## Stiff versus soft 3D collagen matrix in mouse NIH 3T3 fibroblasts at normoxia

NIH 3T3 mouse fibroblasts were grown at normal oxygen inside collagen type I gels of high or low fibre density, which gives stiffer or softer surroundings. Cells sense matrix stiffness through integrins and the actomyosin cytoskeleton. Cells were recovered by digesting the gel with collagenase.

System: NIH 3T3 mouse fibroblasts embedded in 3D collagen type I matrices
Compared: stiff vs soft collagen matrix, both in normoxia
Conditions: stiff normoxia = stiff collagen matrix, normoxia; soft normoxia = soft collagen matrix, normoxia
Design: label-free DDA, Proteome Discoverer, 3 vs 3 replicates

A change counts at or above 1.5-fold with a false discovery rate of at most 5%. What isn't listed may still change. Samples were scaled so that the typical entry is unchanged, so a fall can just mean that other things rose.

Of 4240 proteins tested, 4 were higher and 5 lower in “stiff normoxia” than in “soft normoxia”.

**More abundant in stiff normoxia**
Annexin A8 (Anxa8) [O35640] [2.4x, 3/3 agree, q=0.02]
Collagen alpha-2(VI) chain (Col6a2) [Q02788] [1.7x, 3/3 agree, q=0.04]
Integrin alpha-V (Itgav) [P43406] [1.6x, 3/3 agree, q=0.04]
Chondroitin sulfate proteoglycan 4 (Cspg4) [Q8VHY0] [1.5x, 3/3 agree, q=0.02]

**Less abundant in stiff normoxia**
BAG family molecular chaperone regulator 2 (Bag2) [Q91YN9] [6.3x, 3/3 agree, q=0.009]
Sigma intracellular receptor 2 (Tmem97) [Q8VD00] [2.8x, 3/3 agree, q=0.009]
PAX3- and PAX7-binding protein 1 (Paxbp1) [P58501] [1.8x, 3/3 agree, q=0.009]
Complement C3 (C3) [P01027] [1.7x, 3/3 agree, q=0.009]
NAD(P)H-hydrate epimerase (Naxe) [Q8K4Z3] [1.7x, 3/3 agree, q=0.02]

Few proteins differ, and those that rise in the stiffer matrix include integrin alpha-V, the collagen VI alpha-2 chain and the proteoglycan CSPG4, which fits matrix-engaged fibroblasts. Because the cells were isolated from collagen gels, residual matrix collagen may affect collagen readings.